Title: 2,5-Bis(acetylamino)pentanoic acid

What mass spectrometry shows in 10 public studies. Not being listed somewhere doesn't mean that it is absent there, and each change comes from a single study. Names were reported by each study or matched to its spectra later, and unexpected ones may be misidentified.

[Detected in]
  urine (Homo sapiens)  3 studies
  cultured cells (Amycolatopsis japonicum)  1 study
  vaginal fluid (Homo sapiens)  1 study
  feces (Homo sapiens)  1 study
  feces (Mus musculus)  1 study
  duodenum content (Mus musculus)  1 study
  urine (Rattus norvegicus)  1 study
  blood serum (Rattus norvegicus)  1 study
  cultured cells (Streptomyces pratensis)  1 study